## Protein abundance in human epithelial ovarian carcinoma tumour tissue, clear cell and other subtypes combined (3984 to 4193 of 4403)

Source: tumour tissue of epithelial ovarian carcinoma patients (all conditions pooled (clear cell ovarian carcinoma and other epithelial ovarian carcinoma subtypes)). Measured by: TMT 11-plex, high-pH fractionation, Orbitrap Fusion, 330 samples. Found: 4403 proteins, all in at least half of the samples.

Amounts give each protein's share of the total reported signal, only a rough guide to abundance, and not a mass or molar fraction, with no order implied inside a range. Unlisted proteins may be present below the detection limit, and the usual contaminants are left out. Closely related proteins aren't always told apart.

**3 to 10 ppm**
symbol,protein_name
AASDHPPT,L-aminoadipate-semialdehyde dehydrogenase-phosphopantetheinyl transferase
ABAT,"4-aminobutyrate aminotransferase, mitochondrial"
ABCB6,ATP-binding cassette sub-family B member 6
ABCB8,Mitochondrial potassium channel ATP-binding subunit
ACOX3,Peroxisomal acyl-coenzyme A oxidase 3
ADGRE5,Adhesion G protein-coupled receptor E5
ADGRL2,Adhesion G protein-coupled receptor L2
AFG2A,ATPase family gene 2 protein homolog A
AGPAT1,1-acyl-sn-glycerol-3-phosphate acyltransferase alpha
AGR3,Anterior gradient protein 3
AKAP1,"A-kinase anchor protein 1, mitochondrial"
AKAP8L,A-kinase anchor protein 8-like
ALPP,"Alkaline phosphatase, placental type"
ANKHD1,Ankyrin repeat and KH domain-containing protein 1
ANKS1A,Ankyrin repeat and SAM domain-containing protein 1A
APLP2,Amyloid beta precursor like protein 2
ARHGEF12,Rho guanine nucleotide exchange factor 12
ARHGEF18,Rho guanine nucleotide exchange factor 18
ASPN,Asporin
ATG5,Autophagy protein 5
ATP6V1F,V-type proton ATPase subunit F
ATRX,Transcriptional regulator ATRX
BABAM1,BRISC and BRCA1-A complex member 1
BACC1,BPTF-associated chromatin complex component 1
BAG5,BAG family molecular chaperone regulator 5
BCCIP,BRCA2 and CDKN1A-interacting protein
BRAT1,Integrator complex assembly factor BRAT1
BTD,Biotinidase
C19orf25,UPF0449 protein C19orf25
CASP8,Caspase-8
CBFB,Core-binding factor subunit beta
CCDC51,Mitochondrial potassium channel
CD276,CD276 antigen
CDK9,Cyclin-dependent kinase 9
CDKAL1,Threonylcarbamoyladenosine tRNA methylthiotransferase
CEACAM1,Cell adhesion molecule CEACAM1
CEBPZ,CCAAT/enhancer-binding protein zeta
CEMIP2,Cell surface hyaluronidase CEMIP2
CEP44,Centrosomal protein of 44 kDa
CHCHD4,Mitochondrial intermembrane space import and assembly protein 40
CHPF,Chondroitin sulfate synthase 2
CKMT2,"Creatine kinase S-type, mitochondrial"
CNNM4,Metal transporter CNNM4
CNOT3,CCR4-NOT transcription complex subunit 3
CNOT7,CCR4-NOT transcription complex subunit 7
CNTN1,Contactin-1
COMTD1,Catechol O-methyltransferase domain-containing protein 1
COQ8A,"Atypical kinase COQ8A, mitochondrial"
CPNE8,Copine-8
CRMP1,Dihydropyrimidinase-related protein 1
CRYBG1,Beta/gamma crystallin domain-containing protein 1
CRYM,Ketimine reductase mu-crystallin
CSTF2T,Cleavage stimulation factor subunit 2 tau variant
CTTNBP2NL,CTTNBP2 N-terminal-like protein
CUL7,Cullin-7
CXorf38,Uncharacterized protein CXorf38
CYBRD1,Plasma membrane ascorbate-dependent reductase CYBRD1
D2HGDH,"D-2-hydroxyglutarate dehydrogenase, mitochondrial"
DAGLB,Diacylglycerol lipase-beta
DCAF13,DDB1- and CUL4-associated factor 13
DDB2,DNA damage-binding protein 2
DDX51,ATP-dependent RNA helicase DDX51
DENND2B,DENN domain-containing protein 2B
DHRS2,"Dehydrogenase/reductase SDR family member 2, mitochondrial"
DHTKD1,2-oxoadipate dehydrogenase complex component E1
DHX37,Probable ATP-dependent RNA helicase DHX37
DIP2A,Disco-interacting protein 2 homolog A
DLGAP4,Disks large-associated protein 4
DMBT1,Scavenger receptor cysteine-rich domain-containing protein DMBT1
DMTN,Dematin
DOCK10,Dedicator of cytokinesis protein 10
DOCK2,Dedicator of cytokinesis protein 2
DOCK5,Dedicator of cytokinesis protein 5
DOCK9,Dedicator of cytokinesis protein 9
EBAG9,Receptor-binding cancer antigen expressed on SiSo cells
EFHD1,EF-hand domain-containing protein D1
EIF2D,Eukaryotic translation initiation factor 2D
ENOSF1,Mitochondrial enolase superfamily member 1
EP300,Histone acetyltransferase p300
EPB41L5,Band 4.1-like protein 5
EXOSC2,Exosome complex component RRP4
FAM98C,Protein FAM98C
FBXO2,F-box only protein 2
FDFT1,Squalene synthase
FHIP2A,FHF complex subunit HOOK interacting protein 2A
FRMD8,FERM domain-containing protein 8
GK3,Glycerol kinase 3
HCCS,Holocytochrome c-type synthase
HMGCS1,"Hydroxymethylglutaryl-CoA synthase, cytoplasmic"
HSF1,Heat shock factor protein 1
HSPBP1,Hsp70-binding protein 1
HVCN1,Voltage-gated hydrogen channel 1
IDI1,Isopentenyl-diphosphate Delta-isomerase 1
IFIT2,Interferon-induced protein with tetratricopeptide repeats 2
IFIT5,Interferon-induced protein with tetratricopeptide repeats 5
IGHV3-13,Immunoglobulin heavy variable 3-13
IGLV9-49,Immunoglobulin lambda variable 9-49
IKBKG,NF-kappa-B essential modulator
INPP1,Inositol polyphosphate 1-phosphatase
INTS13,Integrator complex subunit 13
KCNAB2,Voltage-gated potassium channel subunit beta-2
KRI1,Protein KRI1 homolog
LAMTOR2,Ragulator complex protein LAMTOR2
LDAH,Lipid droplet-associated hydrolase
LIG1,DNA ligase 1
LMAN2L,VIP36-like protein
LOXL1,Lysyl oxidase homolog 1
LRCH3,DISP complex protein LRCH3
MAGED1,Melanoma-associated antigen D1
MAN1A1,"Mannosyl-oligosaccharide 1,2-alpha-mannosidase IA"
MANBA,Beta-mannosidase
MAP2K2,Dual specificity mitogen-activated protein kinase kinase 2
MED20,Mediator of RNA polymerase II transcription subunit 20
MED23,Mediator of RNA polymerase II transcription subunit 23
MED25,Mediator of RNA polymerase II transcription subunit 25
MEN1,Menin
MEST,Mesoderm-specific transcript homolog protein
MICAL3,[F-actin]-monooxygenase MICAL3
MMRN2,Multimerin-2
MRPL41,Large ribosomal subunit protein mL41
MRPL48,Large ribosomal subunit protein mL48
MTMR12,Myotubularin-related protein 12
MYD88,Myeloid differentiation primary response protein MyD88
NCKIPSD,NCK-interacting protein with SH3 domain
NCOR1,Nuclear receptor corepressor 1
NDUFAF3,NADH dehydrogenase [ubiquinone] 1 alpha subcomplex assembly factor 3
NKIRAS2,NF-kappa-B inhibitor-interacting Ras-like protein 2
NLE1,Notchless protein homolog 1
NT5C3A,Cytosolic 5'-nucleotidase 3A
NT5DC1,5'-nucleotidase domain-containing protein 1
NUDT12,NAD-capped RNA hydrolase NUDT12
PAPLN,Papilin
PARS2,"Probable proline--tRNA ligase, mitochondrial"
PBLD,Phenazine biosynthesis-like domain-containing protein
PCBP3,Poly(rC)-binding protein 3
PCDH1,Protocadherin-1
PHACTR4,Phosphatase and actin regulator 4
PHF8,Histone lysine demethylase PHF8
PIK3R4,Phosphoinositide 3-kinase regulatory subunit 4
PISD,"Phosphatidylserine decarboxylase proenzyme, mitochondrial"
PNO1,RNA-binding protein PNO1
PODN,Podocan
POGLUT1,Protein O-glucosyltransferase 1
POP7,Ribonuclease P protein subunit p20
PPIE,Peptidyl-prolyl cis-trans isomerase E
PPP1R18,Phostensin
PPP1R1B,Protein phosphatase 1 regulatory subunit 1B
PPP4C,Serine/threonine-protein phosphatase 4 catalytic subunit
PRMT3,Protein arginine N-methyltransferase 3
PRTN3,Myeloblastin
PTBP2,Polypyrimidine tract-binding protein 2
RAB11FIP5,Rab11 family-interacting protein 5
RAB12,Ras-related protein Rab-12
RAB4B,Ras-related protein Rab-4B
RANBP9,Ran-binding protein 9
RARRES2,Retinoic acid receptor responder protein 2
RCL1,RNA 3'-terminal phosphate cyclase-like protein
RPA3,Replication protein A 14 kDa subunit
RPS6KA3,Ribosomal protein S6 kinase alpha-3
RSRC2,Arginine/serine-rich coiled-coil protein 2
SAA2,Serum amyloid A-2 protein
SAMD9,Sterile alpha motif domain-containing protein 9
SBF1,Myotubularin-related protein 5
SERPINA10,Protein Z-dependent protease inhibitor
SFXN4,Sideroflexin-4
SHOC2,Leucine-rich repeat protein SHOC-2
SLAIN2,SLAIN motif-containing protein 2
SMARCD2,SWI/SNF-related matrix-associated actin-dependent regulator of chromatin subfamily D member 2
SMYD5,Protein-lysine N-trimethyltransferase SMYD5
SPIN1,Spindlin-1
STAG1,Cohesin subunit SA-1
STAU2,Double-stranded RNA-binding protein Staufen homolog 2
STC1,Stanniocalcin-1
STK38,Serine/threonine-protein kinase 38
STK39,STE20/SPS1-related proline-alanine-rich protein kinase
STRN4,Striatin-4
SUMF1,Formylglycine-generating enzyme
SURF1,Surfeit locus protein 1
TBC1D2B,TBC1 domain family member 2B
TFPI2,Tissue factor pathway inhibitor 2
TIGAR,"Fructose-2,6-bisphosphatase TIGAR"
TIMMDC1,"Complex I assembly factor TIMMDC1, mitochondrial"
TMEM115,Transmembrane protein 115
TOR1AIP2,Torsin-1A-interacting protein 2
TRADD,Tumor necrosis factor receptor type 1-associated DEATH domain protein
TRIP13,Pachytene checkpoint protein 2 homolog
TRMT61A,tRNA (adenine(58)-N(1))-methyltransferase catalytic subunit TRMT61A
TRPM4,Transient receptor potential cation channel subfamily M member 4
TUBGCP3,Gamma-tubulin complex component 3
TUSC3,Dolichyl-diphosphooligosaccharide--protein glycosyltransferase subunit TUSC3
TXNIP,Thioredoxin-interacting protein
UBE2L6,Ubiquitin/ISG15-conjugating enzyme E2 L6
UBE3A,Ubiquitin-protein ligase E3A
UBR5,E3 ubiquitin-protein ligase UBR5
UQCC2,Ubiquinol-cytochrome c reductase complex assembly factor 2
USP8,Ubiquitin carboxyl-terminal hydrolase 8
VPS39,Vam6/Vps39-like protein
VPS8,Vacuolar protein sorting-associated protein 8 homolog
WDR4,tRNA (guanine-N(7)-)-methyltransferase non-catalytic subunit WDR4
WDR46,WD repeat-containing protein 46
WDR70,WD repeat-containing protein 70
WDR81,WD repeat-containing protein 81
XPO4,Exportin-4
XRN1,5'-3' exoribonuclease 1
ZBTB10,Zinc finger and BTB domain-containing protein 10
ZC3HC1,Zinc finger C3HC-type protein 1
ZDHHC5,Palmitoyltransferase ZDHHC5
ZMYND8,MYND-type zinc finger-containing chromatin reader ZMYND8
ZNF598,E3 ubiquitin-protein ligase ZNF598
ZW10,Centromere/kinetochore protein zw10 homolog